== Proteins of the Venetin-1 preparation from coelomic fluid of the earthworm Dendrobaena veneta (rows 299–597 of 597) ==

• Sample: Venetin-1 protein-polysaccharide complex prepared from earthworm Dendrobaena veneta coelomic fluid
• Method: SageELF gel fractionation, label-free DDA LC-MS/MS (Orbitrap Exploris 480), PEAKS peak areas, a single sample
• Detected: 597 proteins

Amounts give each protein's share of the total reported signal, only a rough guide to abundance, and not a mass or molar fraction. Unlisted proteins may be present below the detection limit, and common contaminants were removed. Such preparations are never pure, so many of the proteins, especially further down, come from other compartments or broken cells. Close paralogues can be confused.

Gene or accession	Protein id	Protein	Matched species	Amount (ppm)
RPS23	Q9GRJ3	Small ribosomal subunit protein uS12	Lumbricus rubellus	60
DGYR_LOCUS2601	A0A7I8VBD3	DgyrCDS2807	Dimorphilus gyrociliatus	60
LSH36_543g01054	A0AAD9J6Y8	ethanolamine-phosphate cytidylyltransferase	Paralvinella palmiformis	60
LSH36_242g08059	A0AAD9JMV5	ethanolamine-phosphate cytidylyltransferase	Paralvinella palmiformis	60
LSH36_211g03000	A0AAD9JNX1	ethanolamine-phosphate cytidylyltransferase	Paralvinella palmiformis	60
LSH36_1221g00000	A0AAD9MQZ2	ethanolamine-phosphate cytidylyltransferase	Paralvinella palmiformis	60
LSH36_291g00074	A0AAD9N3F5	ethanolamine-phosphate cytidylyltransferase	Paralvinella palmiformis	60
LSH36_274g00036	A0AAD9N4P9	Uncharacterized protein	Paralvinella palmiformis	59
rac	I7K141	Rac GTPase protein	Platynereis dumerilii	58
DGYR_LOCUS11365	A0A7I8W7L5	DgyrCDS12039	Dimorphilus gyrociliatus	58
NP493_269g00002	A0AAD9NXP7	Proteasome subunit alpha type	Ridgeia piscesae	58
DGYR_LOCUS11034	A0A7I8W6Q1	Proteasome subunit alpha type	Dimorphilus gyrociliatus	58
LSH36_65g07022	A0AAD9K4S2	Alanine--tRNA ligase	Paralvinella palmiformis	58
DGYR_LOCUS12418	A0A7I8W9Y7	Serine/threonine-protein phosphatase	Dimorphilus gyrociliatus	58
LSH36_10g13042	A0AAD9KD04	Serine/threonine-protein phosphatase	Paralvinella palmiformis	58
CAPTEDRAFT_227677	R7UPA2	Serine/threonine-protein phosphatase	Capitella teleta	58
OFUS_LOCUS18440	A0A8S4PGT8	Serine/threonine-protein phosphatase	Owenia fusiformis	58
NP493_89g02069	A0AAD9UHT4	Serine/threonine-protein phosphatase	Ridgeia piscesae	58
20217776	T1G9N0	Serine/threonine-protein phosphatase	Helobdella robusta	58
Q6T375	Q6T375	Lumbrokinase-4	Eisenia fetida	57
E9LR69	E9LR69	Small ribosomal subunit protein uS12	Pectinaria gouldii	57
A8ILP4	A8ILP4	Lumbrokinase	Eisenia fetida	57
A0A0A0R3C6	A0A0A0R3C6	Small ribosomal subunit protein uS12	Phragmatopoma lapidosa	57
LSH36_274g01052	A0AAD9JL40	oxaloacetate tautomerase	Paralvinella palmiformis	56
20217008	T1G7G1	mitogen-activated protein kinase kinase	Helobdella robusta	55
20210013	T1FMG4	MPN domain-containing protein	Helobdella robusta	55
LSH36_276g00012	A0AAD9N1W2	Actin-interacting protein 1	Paralvinella palmiformis	55
NP493_43g03001	A0AAD9UJU5	UV excision repair protein RAD23	Ridgeia piscesae	54
20210565	T1FP18	Vacuolar proton pump subunit B	Helobdella robusta	54
CAPTEDRAFT_168545	R7T3S0	Charged multivesicular body protein 4b	Capitella teleta	54
A4VB15	A4VB15	Large ribosomal subunit protein uL15/eL18 domain-containing protein	Platynereis dumerilii	54
NP493_296g02030	A0AAD9NWI2	Actin-interacting protein 1	Ridgeia piscesae	53
20217688	T1G9E1	Vacuolar protein sorting-associated protein 35	Helobdella robusta	53
C7SP27	C7SP27	S-adenosylmethionine synthase	Oligochaeta sp. MR-2009	53
LSH36_933g00052	A0AAD9MRB7	ethanolamine-phosphate cytidylyltransferase	Paralvinella palmiformis	53
20195795	T1EGU5	Calreticulin	Helobdella robusta	53
CAPTEDRAFT_134102	R7VFV1	L-lactate dehydrogenase	Capitella teleta	53
NP493_5g04031	A0AAD9PFB5	Cell division control protein 42 homolog	Ridgeia piscesae	53
OFUS_LOCUS2686	A0A8S4N4D3	Cell division control protein 42 homolog	Owenia fusiformis	53
20194794	T1EDZ2	Ig-like domain-containing protein	Helobdella robusta	52
LSH36_782g05038	A0AAD9MST9	Sorting nexin-3	Paralvinella palmiformis	52
OFUS_LOCUS22754	A0A8J1TEA2	FERM domain-containing protein	Owenia fusiformis	50
20210234	T1FN36	Small ribosomal subunit protein uS7 domain-containing protein	Helobdella robusta	50
20210401	T1FNK4	T-complex protein 1 subunit theta	Helobdella robusta	49
CAPTEDRAFT_155210	R7UIQ3	Small ribosomal subunit protein uS12	Capitella teleta	48
LSH36_409g02056	A0AAD9JCV1	inorganic diphosphatase	Paralvinella palmiformis	48
20212960	T1FVW4	Uncharacterized protein	Helobdella robusta	47
NP493_393g04003	A0AAD9NUX2	Macro domain-containing protein	Ridgeia piscesae	46
NP493_1199g02046	A0AAD9KDJ1	TATA-binding protein interacting (TIP20) domain-containing protein	Ridgeia piscesae	46
LSH36_711g00022	A0AAD9J1T9	Calpain catalytic domain-containing protein	Paralvinella palmiformis	45
LSH36_68g04044	A0AAD9NBP4	PDZ domain-containing protein	Paralvinella palmiformis	45
20204642	T1F743	Eukaryotic translation initiation factor 5A	Helobdella robusta	45
DGYR_LOCUS10303	A0A7I8W3P9	DgyrCDS10925	Dimorphilus gyrociliatus	45
CAPTEDRAFT_148581	R7TST9	Spectrin beta chain	Capitella teleta	44
arsp1	Q8I6N3	ARSP1	Eisenia fetida	44
20208394	T1FHU5	Large ribosomal subunit protein eL30	Helobdella robusta	43
NP493_1273g01026	A0AAD9K9H4	Spectrin alpha chain	Ridgeia piscesae	43
20210380	T1FNI3	T-complex protein 1 subunit zeta	Helobdella robusta	42
20217796	T1G9Q0	MPN domain-containing protein	Helobdella robusta	42
LSH36_247g02042	A0AAD9N4X4	Ribosome maturation protein SBDS	Paralvinella palmiformis	42
DGYR_LOCUS3836	A0A7I8VFU2	26S proteasome non-ATPase regulatory subunit 14	Dimorphilus gyrociliatus	42
20210443	T1FNP6	Small ribosomal subunit protein uS5	Helobdella robusta	42
LSH36_235g01029	A0AAD9JP92	MPN domain-containing protein	Paralvinella palmiformis	42
OFUS_LOCUS630	A0A8J1UEF3	26S proteasome non-ATPase regulatory subunit 14	Owenia fusiformis	42
CAPTEDRAFT_179690	R7ULP6	MPN domain-containing protein	Capitella teleta	42
OFUS_LOCUS10195	A0A8J1T6Q1	E1 ubiquitin-activating enzyme	Owenia fusiformis	41
NP493_365g00072	A0AAD9L455	Acid ceramidase	Ridgeia piscesae	40
A0A0A0QYE3	A0A0A0QYE3	40S ribosomal protein S24	Phragmatopoma lapidosa	39
CAPTEDRAFT_154549	R7TZG7	Serine/threonine-protein phosphatase	Capitella teleta	39
NP493_913g00009	A0AAD9KKL8	Serine/threonine-protein phosphatase	Ridgeia piscesae	39
LSH36_8g12002	A0AAD9KE90	Serine/threonine-protein phosphatase	Paralvinella palmiformis	39
NP493_359g10013	A0AAD9L2R1	Serine/threonine-protein phosphatase	Ridgeia piscesae	39
OFUS_LOCUS25755	A0A8S4Q758	Serine/threonine-protein phosphatase	Owenia fusiformis	39
CAPTEDRAFT_150639	R7V4C6	Serine/threonine-protein phosphatase	Capitella teleta	39
20210561	T1FP14	Serine/threonine-protein phosphatase	Helobdella robusta	39
20195175	T1EF23	Serine/threonine-protein phosphatase	Helobdella robusta	39
CAPTEDRAFT_227401	R7UR90	40S ribosomal protein S24	Capitella teleta	39
OFUS_LOCUS16825	A0A8J1U1H5	Serine/threonine-protein phosphatase	Owenia fusiformis	39
DGYR_LOCUS9796	A0A7I8W168	Serine/threonine-protein phosphatase	Dimorphilus gyrociliatus	39
DGYR_LOCUS2358	A0A7I8VCC3	Large ribosomal subunit protein uL2	Dimorphilus gyrociliatus	39
20194744	T1EDU2	Plastin-2	Helobdella robusta	37
LSH36_154g04030	A0AAD9JUG5	Stress-induced-phosphoprotein 1	Paralvinella palmiformis	36
20210238	T1FN40	MPN domain-containing protein	Helobdella robusta	36
NP493_1197g00042	A0AAD9KDQ0	MPN domain-containing protein	Ridgeia piscesae	36
NP493_466g00017	A0AAD9KZS7	Large ribosomal subunit protein eL33	Ridgeia piscesae	36
A8U9X2	A8U9X2	Large ribosomal subunit protein eL33	Sipunculus nudus	36
NP493_893g01081	A0AAD9NLY5	RNA helicase	Ridgeia piscesae	36
C8CG36	C8CG36	Lombricine kinase	Tubifex tubifex	36
D1MJB0	D1MJB0	Calreticulin	Eisenia fetida	35
RPS10	O77302	Small ribosomal subunit protein eS10	Lumbricus rubellus	35
DGYR_LOCUS13386	A0A7I8WD44	Protein disulfide-isomerase	Dimorphilus gyrociliatus	35
CAPTEDRAFT_177262	R7TL07	Ras-related protein Rab-1A	Capitella teleta	34
OFUS_LOCUS19458	A0A8J1XYZ9	cGMP-dependent protein kinase	Owenia fusiformis	34
NP493_45g06023	A0AAD9PC14	60S ribosomal protein L7a	Ridgeia piscesae	34
20195611	T1EGA9	T-complex protein 1 subunit alpha	Helobdella robusta	33
NP493_13g07006	A0AAD9PEQ2	Oxidoreductase HTATIP2	Ridgeia piscesae	33
CAPTEDRAFT_228522	R7TGV2	S-methyl-5'-thioadenosine phosphorylase	Capitella teleta	32
20214131	T1FZ83	Ras-like GTP-binding protein Rho1	Helobdella robusta	32
CAPTEDRAFT_152363	R7V2Q5	H(+)-transporting two-sector ATPase	Capitella teleta	31
LSH36_685g00018	A0AAD9MV90	UTP--glucose-1-phosphate uridylyltransferase	Paralvinella palmiformis	31
CAPTEDRAFT_226902	R7TMU6	Uncharacterized protein	Capitella teleta	31
CAPTEDRAFT_158220	R7V598	HMG box domain-containing protein	Capitella teleta	31
20215283	T1G2I5	AAA+ ATPase domain-containing protein	Helobdella robusta	31
LSH36_17g10043	A0AAD9NII0	Uncharacterized protein	Paralvinella palmiformis	30
LSH36_34g08028	A0AAD9K8X2	UBC core domain-containing protein	Paralvinella palmiformis	30
CAPTEDRAFT_183253	R7TJM9	PX domain-containing protein	Capitella teleta	30
20197714	T1EMB4	Phosphomannomutase	Helobdella robusta	29
CAPTEDRAFT_221097	R7VCM8	PPM-type phosphatase domain-containing protein	Capitella teleta	29
DGYR_LOCUS4336	A0A7I8VM07	Proliferating cell nuclear antigen	Dimorphilus gyrociliatus	29
LSH36_120g16066	A0AAD9NAN4	Proliferating cell nuclear antigen	Paralvinella palmiformis	29
pcna	R4ZGQ7	Proliferating cell nuclear antigen	Platynereis dumerilii	29
NP493_305g02010	A0AAD9NUT2	Uncharacterized protein	Ridgeia piscesae	28
Q8T6T7	Q8T6T7	Lombricine kinase	Urechis caupo	28
20209933	T1FM84	PCI domain-containing protein	Helobdella robusta	28
I0E0A7	I0E0A7	Lombricine kinase	Stylaria sp. CD-2012	27
20194617	T1EDG5	26S proteasome non-ATPase regulatory subunit 6	Helobdella robusta	27
DGYR_LOCUS10296	A0A7I8W3P2	UTP--glucose-1-phosphate uridylyltransferase	Dimorphilus gyrociliatus	27
CAPTEDRAFT_221704	R7TKZ9	Phosphomannomutase	Capitella teleta	27
NP493_359g01031	A0AAD9NTI6	UTP--glucose-1-phosphate uridylyltransferase	Ridgeia piscesae	27
CAPTEDRAFT_181922	R7UPQ0	Eukaryotic translation initiation factor 2 subunit 1	Capitella teleta	27
20197402	T1ELF2	Glycine--tRNA ligase	Helobdella robusta	27
NP493_272g02036	A0AAD9J5B3	Myosin heavy chain	Ridgeia piscesae	26
OFUS_LOCUS17571	A0A8S4PGC3	EF-hand domain-containing protein	Owenia fusiformis	26
LSH36_68g01018	A0AAD9K532	Hydroxymethylglutaryl-CoA synthase	Paralvinella palmiformis	26
NP493_454g04018	A0AAD9KZI8	COP9 signalosome complex subunit 4	Ridgeia piscesae	25
LSH36_904g00077	A0AAD9IYX3	Coatomer subunit alpha	Paralvinella palmiformis	25
CAPTEDRAFT_149382	R7V2Y9	Xylose isomerase	Capitella teleta	25
NP493_586g00035	A0AAD9NSC6	Uncharacterized protein	Ridgeia piscesae	25
LSH36_1054g00036	A0AAD9MQ07	AAA+ ATPase domain-containing protein	Paralvinella palmiformis	25
LSH36_58g18051	A0AAD9NF29	Tr-type G domain-containing protein	Paralvinella palmiformis	25
20194790	T1EDY8	Spectrin beta chain	Helobdella robusta	24
20194487	T1ED35	Spectrin beta chain	Helobdella robusta	24
X1ZCN5	X1ZCN5	Cytosol aminopeptidase domain-containing protein	Capitella teleta	24
20211384	T1FRD7	Clathrin heavy chain	Helobdella robusta	24
20211654	T1FS57	COP9 signalosome complex subunit 4	Helobdella robusta	24
CAPTEDRAFT_203037	R7TNM4	Histone H2A	Capitella teleta	23
NP493_901g00010	A0AAD9KLY8	Histone H2A	Ridgeia piscesae	23
NP493_5684g00017	A0AAD9IU20	Histone H2A	Ridgeia piscesae	23
CAPTEDRAFT_128452	R7TJA7	Histone H2A	Capitella teleta	23
NP493_901g00009	A0AAD9NLW3	Histone H2A	Ridgeia piscesae	23
CAPTEDRAFT_125227	R7UD67	Histone H2A	Capitella teleta	23
DGYR_LOCUS13117	A0A7I8WC92	Histone H2A	Dimorphilus gyrociliatus	23
CAPTEDRAFT_137819	R7VKN6	Histone H2A	Capitella teleta	23
NP493_3093g00004	A0AAD9IRX3	Histone H2A	Ridgeia piscesae	23
20195968	T1EHB8	Histone H2A	Helobdella robusta	23
CAPTEDRAFT_111354	R7TW75	Histone H2A	Capitella teleta	23
NP493_164g02002	A0AAD9P3G8	Histone H2A	Ridgeia piscesae	23
CAPTEDRAFT_198869	R7T426	Histone H4	Capitella teleta	23
20196934	T1EK33	Histone H2A	Helobdella robusta	23
CAPTEDRAFT_205827	R7UGD5	Histone H4	Capitella teleta	23
OFUS_LOCUS26802	A0A8J1UBS0	Histone H2A	Owenia fusiformis	23
P19178	P19178	Histone H2A	Platynereis dumerilii	23
CAPTEDRAFT_103422	R7UHB3	Histone H2A	Capitella teleta	23
OFUS_LOCUS17823	A0A8J1Y5L4	Histone H2A	Owenia fusiformis	23
DGYR_LOCUS9591	A0A7I8W1Y9	Histone H2A	Dimorphilus gyrociliatus	23
20200167	T1EUB7	SGNH hydrolase-type esterase domain-containing protein	Helobdella robusta	23
NP493_272g02025	A0AAD9NXI0	Myosin motor domain-containing protein	Ridgeia piscesae	22
LSH36_145g04079	A0AAD9JUU4	NACHT domain-containing protein	Paralvinella palmiformis	22
A0A0A7CAN8	A0A0A7CAN8	catalase	Perinereis aibuhitensis	21
LSH36_141g02022	A0AAD9JW06	Glycerol-3-phosphate dehydrogenase	Paralvinella palmiformis	21
NP493_443g06025	A0AAD9NTU3	Eukaryotic translation initiation factor 3 subunit A	Ridgeia piscesae	21
20213518	T1FXH0	Eukaryotic translation initiation factor 3 subunit A	Helobdella robusta	21
LSH36_571g03027	A0AAD9MVL8	Eukaryotic translation initiation factor 3 subunit A	Paralvinella palmiformis	21
NP493_1317g00053	A0AAD9K895	UvrD-like helicase ATP-binding domain-containing protein	Ridgeia piscesae	21
20209916	T1FM67	Selenide, water dikinase	Helobdella robusta	21
CAPTEDRAFT_183959	R7URK7	AAA+ ATPase domain-containing protein	Capitella teleta	20
LSH36_326g04091	A0AAD9JG28	Vesicle-fusing ATPase	Paralvinella palmiformis	20
A0A2I7YV10	A0A2I7YV10	Glyceraldehyde-3-phosphate dehydrogenase	Eisenia fetida	20
LSH36_243g01054	A0AAD9JNK2	Aspartate--tRNA ligase, cytoplasmic	Paralvinella palmiformis	20
CAPTEDRAFT_21101	R7VDA8	UBC core domain-containing protein	Capitella teleta	19
20214606	T1G0K8	UBC core domain-containing protein	Helobdella robusta	19
NP493_625g01099	A0AAD9KT57	UBC core domain-containing protein	Ridgeia piscesae	19
OFUS_LOCUS18834	A0A8J1UPI7	Uncharacterized protein	Owenia fusiformis	19
20214456	T1G058	Protein disulfide-isomerase	Helobdella robusta	19
20215601	T1G3F3	Bifunctional glutamate/proline--tRNA ligase	Helobdella robusta	18
CAPTEDRAFT_167487	R7VAM8	GRAM domain-containing protein	Capitella teleta	18
LSH36_12g03072	A0AAD9KE40	Uncharacterized protein	Paralvinella palmiformis	18
DGYR_LOCUS4081	A0A7I8VI41	DgyrCDS4312	Dimorphilus gyrociliatus	18
20216423	T1G5S6	threonine--tRNA ligase	Helobdella robusta	18
OFUS_LOCUS1946	A0A8J1TM26	Coatomer subunit alpha	Owenia fusiformis	18
20217729	T1G9I2	Alpha-actinin, sarcomeric	Helobdella robusta	18
DGYR_LOCUS9916	A0A7I8W0K8	DgyrCDS10514	Dimorphilus gyrociliatus	17
DGYR_LOCUS5856	A0A7I8VPC9	DgyrCDS6105	Dimorphilus gyrociliatus	17
20194682	T1EDN0	Protein disulfide-isomerase	Helobdella robusta	17
OFUS_LOCUS6272	A0A8J1TW82	Proteasome subunit beta	Owenia fusiformis	17
20194861	T1EE59	mannose-1-phosphate guanylyltransferase	Helobdella robusta	17
CAPTEDRAFT_152289	R7UMK0	Major vault protein	Capitella teleta	17
B0FYX1	B0FYX1	Lombricine kinase	Lumbriculus variegatus	16
20210389	T1FNJ2	DNA repair nuclease/redox regulator APEX1	Helobdella robusta	16
I0E0A8	I0E0A8	Lombricine kinase	Enchytraeus sp. CD-2012	16
OFUS_LOCUS15623	A0A8S4P823	Cathepsin L	Owenia fusiformis	16
20215938	T1G4E0	isoleucine--tRNA ligase	Helobdella robusta	16
CAPTEDRAFT_226043	R7TMI2	isoleucine--tRNA ligase	Capitella teleta	16
OFUS_LOCUS10196	A0A8J1XGP0	isoleucine--tRNA ligase	Owenia fusiformis	16
20216032	T1G4N4	W2 domain-containing protein	Helobdella robusta	16
OFUS_LOCUS14514	A0A8J1UER8	Uncharacterized protein	Owenia fusiformis	16
20210636	T1FP89	Obg-like ATPase 1	Helobdella robusta	16
CAPTEDRAFT_227676	R7UQG5	Small ribosomal subunit protein RACK1	Capitella teleta	15
DGYR_LOCUS11192	A0A7I8W4Q4	Aminopeptidase	Dimorphilus gyrociliatus	15
OFUS_LOCUS6815	A0A8J1Y9I2	Small nuclear ribonucleoprotein Sm D1	Owenia fusiformis	15
20217550	T1G903	T-complex protein 1 subunit beta	Helobdella robusta	15
20212364	T1FU68	Small ribosomal subunit protein uS12	Helobdella robusta	15
NP493_29g02000	A0AAD9UK97	glutamate synthase (NADH)	Ridgeia piscesae	15
OFUS_LOCUS18947	A0A8S4PRL5	Aconitate hydratase, mitochondrial	Owenia fusiformis	15
LSH36_421g01010	A0AAD9JBY4	Aconitate hydratase, mitochondrial	Paralvinella palmiformis	15
CAPTEDRAFT_228472	R7T614	aconitate hydratase	Capitella teleta	15
CAPTEDRAFT_171381	R7TAQ3	Actin-related protein 2/3 complex subunit 3	Capitella teleta	14
DGYR_LOCUS5658	A0A7I8VP70	AAA+ ATPase domain-containing protein	Dimorphilus gyrociliatus	14
20213725	T1FY27	Peptidyl-prolyl cis-trans isomerase	Helobdella robusta	14
20194800	T1EDZ8	Alpha-1,4 glucan phosphorylase	Helobdella robusta	14
Q2I697	Q2I697	Beta-adrenergic receptor kinase 1-4	Eisenia fetida	14
DGYR_LOCUS7674	A0A7I8VUN8	DgyrCDS8039	Dimorphilus gyrociliatus	14
OFUS_LOCUS19689	A0A8J1U5W2	Uncharacterized protein	Owenia fusiformis	14
LSH36_39g02052	A0AAD9K9C1	Insulin-degrading enzyme	Paralvinella palmiformis	14
20213995	T1FYU7	transketolase	Helobdella robusta	14
A0A1S6QCS2	A0A1S6QCS2	Hemerythrin	Aphrodita japonica	13
A0A1S6QD39	A0A1S6QD39	Hemerythrin	Sparganophilus sp. EP-2017	13
A0A1S6QCS8	A0A1S6QCS8	Hemerythrin	Paramphinome jeffreysii	13
A0A1S6QCQ8	A0A1S6QCQ8	Hemerythrin	Oenone fulgida	13
A0A1S6QCS6	A0A1S6QCS6	Hemerythrin	Ninoe sp. EP-2017	13
A0A1S6QD29	A0A1S6QD29	Hemerythrin	Pectinaria gouldii	13
A0A286RT92	A0A286RT92	Hemerythrin	Palola sp. Palola2	13
A0A1S6QCN4	A0A1S6QCN4	Hemerythrin	Halosydna brevisetosa	13
A0A1S6QCM0	A0A1S6QCM0	Hemerythrin	Magelona berkeleyi	13
NP493_248g00013	A0AAD9UD14	serine--tRNA ligase	Ridgeia piscesae	13
20210535	T1FNY8	Serine/threonine specific protein phosphatases domain-containing protein	Helobdella robusta	13
CAPTEDRAFT_162196	R7UBC4	Eukaryotic translation initiation factor 3 subunit A	Capitella teleta	13
OFUS_LOCUS6514	A0A8J1TV49	vesicle-fusing ATPase	Owenia fusiformis	13
DGYR_LOCUS9391	A0A7I8VZZ1	DgyrCDS9947	Dimorphilus gyrociliatus	12
NP493_31g04008	A0AAD9UK27	EF-hand domain-containing protein	Ridgeia piscesae	12
LSH36_17g11006	A0AAD9KDC7	EF-hand domain-containing protein	Paralvinella palmiformis	12
OFUS_LOCUS16830	A0A8S4PFK4	EF-hand domain-containing protein	Owenia fusiformis	12
20197724	T1EMC4	H(+)-transporting two-sector ATPase	Helobdella robusta	12
OFUS_LOCUS10797	A0A8S4NW28	Eukaryotic translation initiation factor 3 subunit A	Owenia fusiformis	12
NP493_94g00032	A0AAD9P878	Cyclic nucleotide-binding domain-containing protein	Ridgeia piscesae	12
20197675	T1EM75	Histidine kinase/HSP90-like ATPase domain-containing protein	Helobdella robusta	11
A0A286Q4W5	A0A286Q4W5	ATP synthase subunit beta	Mesenchytraeus solifugus	11
A0A286Q4U1	A0A286Q4U1	ATP synthase subunit beta	Enchytraeus cf.	11
CAPTEDRAFT_157862	R7VGL7	ATP synthase subunit beta	Capitella teleta	11
20210200	T1FN01	ATP synthase subunit beta	Helobdella robusta	11
A0A286Q4U6	A0A286Q4U6	ATP synthase subunit beta	Mesenchytraeus cf.	11
A0A286Q4U0	A0A286Q4U0	ATP synthase subunit beta	Mesenchytraeus cf.	11
A0A286Q4U7	A0A286Q4U7	ATP synthase subunit beta	Mesenchytraeus antaeus	11
A0A286Q4V0	A0A286Q4V0	ATP synthase subunit beta	Mesenchytraeus hydrius	11
A0A286Q4T7	A0A286Q4T7	ATP synthase subunit beta	Enchytraeus albidus	11
CAPTEDRAFT_171233	R7UYN1	FERM domain-containing protein	Capitella teleta	11
CAPTEDRAFT_160445	R7UXH9	Ubiquitin-like-conjugating enzyme ATG3	Capitella teleta	11
NP493_439g02016	A0AAD9L063	PCI domain-containing protein	Ridgeia piscesae	10
DGYR_LOCUS12168	A0A7I8W949	DgyrCDS12921	Dimorphilus gyrociliatus	10
LSH36_43g06090	A0AAD9K706	Uncharacterized protein	Paralvinella palmiformis	9.4
20210365	T1FNG8	Ras-related protein Rab-1A	Helobdella robusta	9.4
Q2I698	Q2I698	Pyruvate carboxylase	Eisenia fetida	9.3
Q45Y84	Q45Y84	ATP synthase subunit beta	Nereis vexillosa	8.5
NP493_451g01016	A0AAD9KZ15	ATP synthase subunit beta	Ridgeia piscesae	8.5
NP493_207g03058	A0AAD9UEA5	Serine/threonine-protein phosphatase	Ridgeia piscesae	8.4
20195260	T1EFA8	Uncharacterized protein	Helobdella robusta	8.3
CAPTEDRAFT_151296	R7U949	Uncharacterized protein	Capitella teleta	8.1
20195376	T1EFM4	RNA helicase	Helobdella robusta	7.5
OFUS_LOCUS578	A0A8S4MW15	RNA helicase	Owenia fusiformis	7.3
20211427	T1FRI0	Uncharacterized protein	Helobdella robusta	7.3
CAPTEDRAFT_170886	R7UV00	Adenosine kinase	Capitella teleta	7
LSH36_898g00030	A0AAD9MRM2	Uncharacterized protein	Paralvinella palmiformis	6.8
A0A286Q4U2	A0A286Q4U2	ATP synthase subunit alpha	Mesenchytraeus hydrius	6.8
20210458	T1FNR1	T-complex protein 1 subunit delta	Helobdella robusta	6.6
OFUS_LOCUS3160	A0A8J1TPV5	Uncharacterized protein	Owenia fusiformis	6.6
CAPTEDRAFT_182474	R7TGD2	26S proteasome non-ATPase regulatory subunit 1	Capitella teleta	6.4
20195340	T1EFI8	Nicotinate phosphoribosyltransferase	Helobdella robusta	6.2
20194652	T1EDK0	Uncharacterized protein	Helobdella robusta	6
E9KJN3	E9KJN3	ATP synthase subunit beta	Scoloplos armiger	5.9
DGYR_LOCUS5602	A0A7I8VL57	H(+)-transporting two-sector ATPase	Dimorphilus gyrociliatus	5.9
E9KJN2	E9KJN2	ATP synthase subunit beta	Ophelia limacina	5.9
Q5MCG8	Q5MCG8	ATP synthase subunit beta, mitochondrial	Enchytraeus buchholzi	5.9
Q5MCG7	Q5MCG7	ATP synthase subunit beta, mitochondrial	Lumbriculus variegatus	5.9
Q6PTR3	Q6PTR3	ATP synthase subunit beta	Chaetopterus sp. KJP-2000	5.9
E9KJM9	E9KJM9	ATP synthase subunit beta	Erpobdella octoculata	5.9
20217683	T1G9D6	Coatomer subunit beta'	Helobdella robusta	5.7
LSH36_225g02027	A0AAD9JMT9	RNA helicase	Paralvinella palmiformis	5.6
20194679	T1EDM7	RNA helicase	Helobdella robusta	5.6
DGYR_LOCUS12611	A0A7I8WAN2	vesicle-fusing ATPase	Dimorphilus gyrociliatus	5.5
LSH36_291g08063	A0AAD9JI61	Actin-related protein 3	Paralvinella palmiformis	5.3
20209919	T1FM70	ATP synthase subunit alpha	Helobdella robusta	4.8
DGYR_LOCUS4064	A0A7I8VG32	Guanine nucleotide-binding protein subunit beta	Dimorphilus gyrociliatus	4.7
LSH36_188g09042	A0AAD9JS62	Guanine nucleotide-binding protein subunit beta	Paralvinella palmiformis	4.7
20217224	T1G827	Guanine nucleotide-binding protein subunit beta	Helobdella robusta	4.7
CAPTEDRAFT_124853	R7TXX3	Guanine nucleotide-binding protein subunit beta	Capitella teleta	4.7
A0A8F3BZR8	A0A8F3BZR8	G protein subunit beta	Platynereis dumerilii	4.7
OFUS_LOCUS3004	A0A8J1XQY9	Guanine nucleotide-binding protein subunit beta	Owenia fusiformis	4.7
20215120	T1G222	Guanine nucleotide-binding protein subunit beta	Helobdella robusta	4.7
NP493_106g06009	A0AAD9P793	Guanine nucleotide-binding protein subunit beta	Ridgeia piscesae	4.7
20195478	T1EFX6	Arrestin C-terminal-like domain-containing protein	Helobdella robusta	4.6
Q5D2M9	Q5D2M9	Eisenstasin I	Eisenia andrei	4.5
20211931	T1FSY4	LIM zinc-binding domain-containing protein	Helobdella robusta	4.1
LSH36_589g00020	A0AAD9MUW1	ATP synthase subunit beta	Paralvinella palmiformis	4
20210177	T1FMX8	Eukaryotic translation initiation factor 3 subunit G	Helobdella robusta	4
20195234	T1EF82	Coiled-coil domain-containing protein 6	Helobdella robusta	3.8
20197670	T1EM70	protein-synthesizing GTPase	Helobdella robusta	3.7
CAPTEDRAFT_179168	R7VAJ2	protein-synthesizing GTPase	Capitella teleta	3.7
LSH36_339g02003	A0AAD9JFN3	Argininosuccinate synthase	Paralvinella palmiformis	1.6
20214676	T1G0S8	26S proteasome non-ATPase regulatory subunit 1	Helobdella robusta	1.1